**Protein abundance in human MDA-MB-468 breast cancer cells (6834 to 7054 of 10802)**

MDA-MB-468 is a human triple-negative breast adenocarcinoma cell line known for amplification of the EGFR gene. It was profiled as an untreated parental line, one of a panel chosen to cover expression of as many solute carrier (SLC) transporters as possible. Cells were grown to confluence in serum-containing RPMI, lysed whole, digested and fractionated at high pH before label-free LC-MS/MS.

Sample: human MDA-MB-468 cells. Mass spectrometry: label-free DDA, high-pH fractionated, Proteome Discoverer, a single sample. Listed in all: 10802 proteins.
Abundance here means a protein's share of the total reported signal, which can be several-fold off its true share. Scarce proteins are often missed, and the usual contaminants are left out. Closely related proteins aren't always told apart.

STXBP4 (Syntaxin-binding protein 4) [Q6ZWJ1]: 5.5 ppm; AP5S1 (AP-5 complex subunit sigma-1) [Q9NUS5]: 5.5 ppm; KHNYN (Protein KHNYN) [O15037]: 5.5 ppm; FBXO4 (F-box only protein 4) [Q9UKT5]: 5.5 ppm; SGPP1 (Sphingosine-1-phosphate phosphatase 1) [Q9BX95]: 5.5 ppm; GPC3 (Glypican-3) [P51654]: 5.5 ppm; NRM (Nurim) [Q8IXM6]: 5.5 ppm; GTF3A (Transcription factor IIIA) [Q92664]: 5.5 ppm; CCDC82 (Coiled-coil domain-containing protein 82) [Q8N4S0]: 5.5 ppm; SLC25A36 (Solute carrier family 25 member 36) [Q96CQ1]: 5.5 ppm; PI3 (Elafin) [P19957]: 5.4 ppm; MUC5B (Mucin-5B) [Q9HC84]: 5.4 ppm.
ATP8A1 (Phospholipid-transporting ATPase IA) [Q9Y2Q0]: 5.4 ppm; ZNF581 (Zinc finger protein 581) [Q9P0T4]: 5.4 ppm; NFYA (Nuclear transcription factor Y subunit alpha) [P23511]: 5.4 ppm; FAM185A (Protein FAM185A) [Q8N0U4]: 5.4 ppm; BTBD9 (BTB/POZ domain-containing protein 9) [Q96Q07]: 5.4 ppm; TNRC6A (Trinucleotide repeat-containing gene 6A protein) [Q8NDV7]: 5.4 ppm; HSPA1L (Heat shock 70 kDa protein 1-like) [P34931]: 5.4 ppm; NEU3 (Sialidase-3) [Q9UQ49]: 5.4 ppm; TATDN3 (Deoxyribonuclease TATDN3) [Q17R31]: 5.4 ppm; MUS81 (Structure-specific endonuclease subunit MUS81) [Q96NY9]: 5.4 ppm; SEZ6L2 (Seizure 6-like protein 2) [Q6UXD5]: 5.4 ppm; ACAP3 (Arf-GAP with coiled-coil, ANK repeat and PH domain-containing protein 3) [Q96P50]: 5.4 ppm.
GLIPR2 (Golgi-associated plant pathogenesis-related protein 1) [Q9H4G4]: 5.4 ppm; ZNF544 (Zinc finger protein 544) [Q6NX49]: 5.4 ppm; IRAK2 (Interleukin-1 receptor-associated kinase-like 2) [O43187]: 5.4 ppm; SNX11 (Sorting nexin-11) [Q9Y5W9]: 5.4 ppm; BTD (Biotinidase) [P43251]: 5.4 ppm; C6orf89 (Bombesin receptor-activated protein C6orf89) [Q6UWU4]: 5.4 ppm; BMAL1 (Basic helix-loop-helix ARNT-like protein 1) [O00327]: 5.4 ppm; JPH2 (Junctophilin-2) [Q9BR39]: 5.4 ppm; KPTN (KICSTOR complex protein kaptin) [Q9Y664]: 5.4 ppm; UBE3B (Ubiquitin-protein ligase E3B) [Q7Z3V4]: 5.4 ppm; C8orf82 (UPF0598 protein C8orf82) [Q6P1X6]: 5.4 ppm; HERPUD1 (Homocysteine-responsive endoplasmic reticulum-resident ubiquitin-like domain member 1 protein) [Q15011]: 5.4 ppm.
PGK2 (Phosphoglycerate kinase 2) [P07205]: 5.4 ppm; HABP4 (Intracellular hyaluronan-binding protein 4) [Q5JVS0]: 5.4 ppm; REXO1 (RNA exonuclease 1 homolog) [Q8N1G1]: 5.4 ppm; TGM2 (Protein-glutamine gamma-glutamyltransferase 2) [P21980]: 5.4 ppm; SLC6A15 (Sodium-dependent neutral amino acid transporter B(0)AT2) [Q9H2J7]: 5.4 ppm; DESI1 (Desumoylating isopeptidase 1) [Q6ICB0]: 5.4 ppm; NID1 (Nidogen-1) [P14543]: 5.4 ppm; CCNC (Cyclin-C) [P24863]: 5.3 ppm; MDK (Midkine) [P21741]: 5.3 ppm; PDF (Peptide deformylase, mitochondrial) [Q9HBH1]: 5.3 ppm; CENPA (Histone H3-like centromeric protein A) [P49450]: 5.3 ppm; PRKCZ (Protein kinase C zeta type) [Q05513]: 5.3 ppm.
MTMR14 (Phosphatidylinositol-3,5-bisphosphate 3-phosphatase MTMR14) [Q8NCE2]: 5.3 ppm; LSM11 (U7 snRNA-associated Sm-like protein LSm11) [P83369]: 5.3 ppm; COL1A2 (Collagen alpha-2(I) chain) [P08123]: 5.3 ppm; OTUD5 (OTU domain-containing protein 5) [Q96G74]: 5.3 ppm; MED13L (Mediator of RNA polymerase II transcription subunit 13-like) [Q71F56]: 5.3 ppm; TMEM39B (Transmembrane protein 39B) [Q9GZU3]: 5.3 ppm; SLC6A17 (Sodium-dependent neutral amino acid transporter SLC6A17) [Q9H1V8]: 5.3 ppm; CYHR1 (Cysteine and histidine-rich protein 1) [Q6ZMK1]: 5.3 ppm; APH1A (Gamma-secretase subunit APH-1A) [Q96BI3]: 5.3 ppm; LDAH (Lipid droplet-associated hydrolase) [Q9H6V9]: 5.3 ppm; ATP8B1 (Phospholipid-transporting ATPase IC) [O43520]: 5.3 ppm; PIGA (Phosphatidylinositol N-acetylglucosaminyltransferase subunit A) [P37287]: 5.3 ppm.
ZNF580 (Zinc finger protein 580) [Q9UK33]: 5.3 ppm; ITGA1 (Integrin alpha-1) [P56199]: 5.3 ppm; MED10 (Mediator of RNA polymerase II transcription subunit 10) [Q9BTT4]: 5.3 ppm; GLYCTK (Glycerate kinase) [Q8IVS8]: 5.3 ppm; TRAPPC14 (Trafficking protein particle complex subunit 14) [Q8WVR3]: 5.2 ppm; TMEM115 (Transmembrane protein 115) [Q12893]: 5.2 ppm; CRIM1 (Cysteine-rich motor neuron 1 protein) [Q9NZV1]: 5.2 ppm; P3H4 (Endoplasmic reticulum protein SC65) [Q92791]: 5.2 ppm; PWWP3A (PWWP domain-containing DNA repair factor 3A) [Q2TAK8]: 5.2 ppm; ATP8B2 (Phospholipid-transporting ATPase ID) [P98198]: 5.2 ppm; KLHL42 (Kelch-like protein 42) [Q9P2K6]: 5.2 ppm; PXMP2 (Peroxisomal membrane protein 2) [Q9NR77]: 5.2 ppm.
ZER1 (Protein zer-1 homolog) [Q7Z7L7]: 5.2 ppm; POM121C (Nuclear envelope pore membrane protein POM 121C) [A8CG34]: 5.2 ppm; CDC25C (M-phase inducer phosphatase 3) [P30307]: 5.2 ppm; SDCCAG8 (Serologically defined colon cancer antigen 8) [Q86SQ7]: 5.2 ppm; GRAMD2B (GRAM domain-containing protein 2B) [Q96HH9]: 5.2 ppm; DMAC2L (ATP synthase subunit s, mitochondrial) [Q99766]: 5.2 ppm; BCL3 (B-cell lymphoma 3 protein) [P20749]: 5.2 ppm; MYRF (Myelin regulatory factor) [Q9Y2G1]: 5.2 ppm; SNAPC4 (snRNA-activating protein complex subunit 4) [Q5SXM2]: 5.2 ppm; STAT5A (Signal transducer and activator of transcription 5A) [P42229]: 5.2 ppm; MPV17L2 (Mpv17-like protein 2) [Q567V2]: 5.2 ppm; GTF2H5 (General transcription factor IIH subunit 5) [Q6ZYL4]: 5.2 ppm.
COX16 (Cytochrome c oxidase assembly protein COX16 homolog, mitochondrial) [Q9P0S2]: 5.2 ppm; HELB (DNA helicase B) [Q8NG08]: 5.2 ppm; FBXO6 (F-box only protein 6) [Q9NRD1]: 5.2 ppm; MTFR2 (Mitochondrial fission regulator 2) [Q6P444]: 5.2 ppm; CAMKK2 (Calcium/calmodulin-dependent protein kinase kinase 2) [Q96RR4]: 5.2 ppm; LRP8 (Low-density lipoprotein receptor-related protein 8) [Q14114]: 5.2 ppm; E2F1 (Transcription factor E2F1) [Q01094]: 5.2 ppm; EURL (Protein EURL homolog) [Q9NYK6]: 5.2 ppm; NEK1 (Serine/threonine-protein kinase Nek1) [Q96PY6]: 5.2 ppm; SEPSECS (O-phosphoseryl-tRNA(Sec) selenium transferase) [Q9HD40]: 5.1 ppm; ZFAND1 (AN1-type zinc finger protein 1) [Q8TCF1]: 5.1 ppm; FAM76B (Protein FAM76B) [Q5HYJ3]: 5.1 ppm.
C7orf25 (UPF0415 protein C7orf25) [Q9BPX7]: 5.1 ppm; F8A1 (40-kDa huntingtin-associated protein) [P23610]: 5.1 ppm; MID1IP1 (Mid1-interacting protein 1) [Q9NPA3]: 5.1 ppm; ZNF254 (Zinc finger protein 254) [O75437]: 5.1 ppm; DPH6 (Diphthine--ammonia ligase) [Q7L8W6]: 5.1 ppm; SLC26A6 (Solute carrier family 26 member 6) [Q9BXS9]: 5.1 ppm; ST6GAL1 (Beta-galactoside alpha-2,6-sialyltransferase 1) [P15907]: 5.1 ppm; ENDOG (Endonuclease G, mitochondrial) [Q14249]: 5.1 ppm; INAVA (Innate immunity activator protein) [Q3KP66]: 5.1 ppm; RPP25 (Ribonuclease P protein subunit p25) [Q9BUL9]: 5.1 ppm; MSL2 (E3 ubiquitin-protein ligase MSL2) [Q9HCI7]: 5.1 ppm; CRCP (DNA-directed RNA polymerase III subunit RPC9) [O75575]: 5.1 ppm.
DCLK2 (Serine/threonine-protein kinase DCLK2) [Q8N568]: 5.1 ppm; TMEM9B (Transmembrane protein 9B) [Q9NQ34]: 5.1 ppm; MAST3 (Microtubule-associated serine/threonine-protein kinase 3) [O60307]: 5.1 ppm; SPRY4 (Protein sprouty homolog 4) [Q9C004]: 5.1 ppm; AGTPBP1 (Cytosolic carboxypeptidase 1) [Q9UPW5]: 5.1 ppm; PDZD8 (PDZ domain-containing protein 8) [Q8NEN9]: 5.1 ppm; SIX4 (Homeobox protein SIX4) [Q9UIU6]: 5.1 ppm; SUPT3H (Transcription initiation protein SPT3 homolog) [O75486]: 5.1 ppm; TRPM7 (Transient receptor potential cation channel subfamily M member 7) [Q96QT4]: 5.1 ppm; AMZ2 (Archaemetzincin-2) [Q86W34]: 5.1 ppm; KCTD21 (BTB/POZ domain-containing protein KCTD21) [Q4G0X4]: 5.1 ppm; PTDSS2 (Phosphatidylserine synthase 2) [Q9BVG9]: 5.1 ppm.
SDHAF2 (Succinate dehydrogenase assembly factor 2, mitochondrial) [Q9NX18]: 5 ppm; STAMBPL1 (AMSH-like protease) [Q96FJ0]: 5 ppm; ARHGAP4 (Rho GTPase-activating protein 4) [P98171]: 5 ppm; BTN3A2 (Butyrophilin subfamily 3 member A2) [P78410]: 5 ppm; FKBP14 (Peptidyl-prolyl cis-trans isomerase FKBP14) [Q9NWM8]: 5 ppm; DFFB (DNA fragmentation factor subunit beta) [O76075]: 5 ppm; CAMK2B (Calcium/calmodulin-dependent protein kinase type II subunit beta) [Q13554]: 5 ppm; BIN1 (Myc box-dependent-interacting protein 1) [O00499]: 5 ppm; NUS1 (Dehydrodolichyl diphosphate synthase complex subunit NUS1) [Q96E22]: 5 ppm; ABCC10 (ATP-binding cassette sub-family C member 10) [Q5T3U5]: 5 ppm; SERPINA3 (Alpha-1-antichymotrypsin) [P01011]: 5 ppm; BOLA3 (BolA-like protein 3) [Q53S33]: 5 ppm.
RELL1 (RELT-like protein 1) [Q8IUW5]: 5 ppm; CPM (Carboxypeptidase M) [P14384]: 5 ppm; CFAP36 (Cilia- and flagella-associated protein 36) [Q96G28]: 5 ppm; ANAPC11 (Anaphase-promoting complex subunit 11) [Q9NYG5]: 5 ppm; RARA (Retinoic acid receptor alpha) [P10276]: 5 ppm; FGF2 (Fibroblast growth factor 2) [P09038]: 5 ppm; TASP1 (Threonine aspartase 1) [Q9H6P5]: 5 ppm; AFG1L (AFG1-like ATPase) [Q8WV93]: 5 ppm; HOMER2 (Homer protein homolog 2) [Q9NSB8]: 5 ppm; LRRC45 (Leucine-rich repeat-containing protein 45) [Q96CN5]: 5 ppm; ZBTB33 (Transcriptional regulator Kaiso) [Q86T24]: 5 ppm; OPA3 (Optic atrophy 3 protein) [Q9H6K4]: 5 ppm.
MEN1 (Menin) [O00255]: 5 ppm; SNX24 (Sorting nexin-24) [Q9Y343]: 5 ppm; GCHFR (GTP cyclohydrolase 1 feedback regulatory protein) [P30047]: 5 ppm; TRAF5 (TNF receptor-associated factor 5) [O00463]: 5 ppm; ZFAND3 (AN1-type zinc finger protein 3) [Q9H8U3]: 5 ppm; CHSY3 (Chondroitin sulfate synthase 3) [Q70JA7]: 5 ppm; TSC22D1 (TSC22 domain family protein 1) [Q15714]: 5 ppm; RAD17 (Cell cycle checkpoint protein RAD17) [O75943]: 5 ppm; SGMS1 (Phosphatidylcholine:ceramide cholinephosphotransferase 1) [Q86VZ5]: 4.9 ppm; LAMTOR4 (Ragulator complex protein LAMTOR4) [Q0VGL1]: 4.9 ppm; ITGB3BP (Centromere protein R) [Q13352]: 4.9 ppm; KIAA0586 (Protein TALPID3) [Q9BVV6]: 4.9 ppm.
MTFR1 (Mitochondrial fission regulator 1) [Q15390]: 4.9 ppm; BICC1 (Protein bicaudal C homolog 1) [Q9H694]: 4.9 ppm; GON4L (GON-4-like protein) [Q3T8J9]: 4.9 ppm; FAM110A (Protein FAM110A) [Q9BQ89]: 4.9 ppm; TFEB (Transcription factor EB) [P19484]: 4.9 ppm; MLLT3 (Protein AF-9) [P42568]: 4.9 ppm; ATG13 (Autophagy-related protein 13) [O75143]: 4.9 ppm; NIPA1 (Magnesium transporter NIPA1) [Q7RTP0]: 4.9 ppm; C1orf226 (Uncharacterized protein C1orf226) [A1L170]: 4.9 ppm; B4GALT5 (Beta-1,4-galactosyltransferase 5) [O43286]: 4.9 ppm; SLC15A4 (Solute carrier family 15 member 4) [Q8N697]: 4.9 ppm; SPDEF (SAM pointed domain-containing Ets transcription factor) [O95238]: 4.9 ppm.
TADA1 (Transcriptional adapter 1) [Q96BN2]: 4.9 ppm; MTG2 (Mitochondrial ribosome-associated GTPase 2) [Q9H4K7]: 4.9 ppm; MAN2C1 (Alpha-mannosidase 2C1) [Q9NTJ4]: 4.9 ppm; RBFA (Putative ribosome-binding factor A, mitochondrial) [Q8N0V3]: 4.9 ppm; HDAC10 (Polyamine deacetylase HDAC10) [Q969S8]: 4.9 ppm; MMACHC (Cyanocobalamin reductase / alkylcobalamin dealkylase) [Q9Y4U1]: 4.9 ppm; HDDC3 (Guanosine-3',5'-bis(diphosphate) 3'-pyrophosphohydrolase MESH1) [Q8N4P3]: 4.9 ppm; GNG10 (Guanine nucleotide-binding protein G(I)/G(S)/G(O) subunit gamma-10) [P50151]: 4.9 ppm; CCDC174 (Coiled-coil domain-containing protein 174) [Q6PII3]: 4.9 ppm; CTDSP1 (Carboxy-terminal domain RNA polymerase II polypeptide A small phosphatase 1) [Q9GZU7]: 4.9 ppm; ANKRD12 (Ankyrin repeat domain-containing protein 12) [Q6UB98]: 4.9 ppm; GXYLT1 (Glucoside xylosyltransferase 1) [Q4G148]: 4.9 ppm.
EPM2AIP1 (EPM2A-interacting protein 1) [Q7L775]: 4.8 ppm; GSTM4 (Glutathione S-transferase Mu 4) [Q03013]: 4.8 ppm; DENND4A (C-myc promoter-binding protein) [Q7Z401]: 4.8 ppm; CLK1 (Dual specificity protein kinase CLK1) [P49759]: 4.8 ppm; ATF7 (Cyclic AMP-dependent transcription factor ATF-7) [P17544]: 4.8 ppm; GOLT1B (Vesicle transport protein GOT1B) [Q9Y3E0]: 4.8 ppm; UNC93B1 (Protein unc-93 homolog B1) [Q9H1C4]: 4.8 ppm; DIP2C (Disco-interacting protein 2 homolog C) [Q9Y2E4]: 4.8 ppm; KCTD5 (BTB/POZ domain-containing protein KCTD5) [Q9NXV2]: 4.8 ppm; TUBGCP5 (Gamma-tubulin complex component 5) [Q96RT8]: 4.8 ppm; PACC1 (Proton-activated chloride channel) [Q9H813]: 4.8 ppm; POMT1 (Protein O-mannosyl-transferase 1) [Q9Y6A1]: 4.8 ppm.
RIN3 (Ras and Rab interactor 3) [Q8TB24]: 4.8 ppm; PHYKPL (5-phosphohydroxy-L-lysine phospho-lyase) [Q8IUZ5]: 4.8 ppm; SIAE (Sialate O-acetylesterase) [Q9HAT2]: 4.8 ppm; MARCHF7 (E3 ubiquitin-protein ligase MARCHF7) [Q9H992]: 4.8 ppm; CYP4Z1 (Cytochrome P450 4Z1) [Q86W10]: 4.8 ppm; SLC43A3 (Equilibrative nucleobase transporter 1) [Q8NBI5]: 4.8 ppm; TANGO2 (Transport and Golgi organization protein 2 homolog) [Q6ICL3]: 4.8 ppm; TMEM132A (Transmembrane protein 132A) [Q24JP5]: 4.8 ppm; CDK18 (Cyclin-dependent kinase 18) [Q07002]: 4.8 ppm; MRPL36 (Large ribosomal subunit protein bL36m) [Q9P0J6]: 4.8 ppm; CENPQ (Centromere protein Q) [Q7L2Z9]: 4.8 ppm; BOD1 (Biorientation of chromosomes in cell division protein 1) [Q96IK1]: 4.8 ppm.
TPST1 (Protein-tyrosine sulfotransferase 1) [O60507]: 4.8 ppm; POLK (DNA polymerase kappa) [Q9UBT6]: 4.8 ppm; NRIP1 (Nuclear receptor-interacting protein 1) [P48552]: 4.8 ppm; BRF1 (Transcription factor IIIB 90 kDa subunit) [Q92994]: 4.8 ppm; CNOT6 (CCR4-NOT transcription complex subunit 6) [Q9ULM6]: 4.8 ppm; KLF3 (Krueppel-like factor 3) [P57682]: 4.8 ppm; BRMS1L (Breast cancer metastasis-suppressor 1-like protein) [Q5PSV4]: 4.8 ppm; CES2 (Cocaine esterase) [O00748]: 4.8 ppm; FBXW8 (F-box/WD repeat-containing protein 8) [Q8N3Y1]: 4.8 ppm; GTPBP8 (GTP-binding protein 8) [Q8N3Z3]: 4.8 ppm; SPATA20 (Spermatogenesis-associated protein 20) [Q8TB22]: 4.8 ppm; SRXN1 (Sulfiredoxin-1) [Q9BYN0]: 4.8 ppm.
NAPB (Beta-soluble NSF attachment protein) [Q9H115]: 4.8 ppm; IQCB1 (IQ calmodulin-binding motif-containing protein 1) [Q15051]: 4.8 ppm; KIZ (Centrosomal protein kizuna) [Q2M2Z5]: 4.7 ppm; B4GALT3 (Beta-1,4-galactosyltransferase 3) [O60512]: 4.7 ppm; ABITRAM (Protein Abitram) [Q9NX38]: 4.7 ppm.